== Danio rerio fam129ba (family with sequence similarity 129, member Ba) ==

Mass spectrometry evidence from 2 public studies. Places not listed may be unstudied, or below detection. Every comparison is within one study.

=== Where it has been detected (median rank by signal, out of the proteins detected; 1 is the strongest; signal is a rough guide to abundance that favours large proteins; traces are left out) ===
atrium  #2200 of 5300 (1 study)
ventricle  #2500 of 5000 (1 study)
larval trunk  #4800 of 6800 (1 study)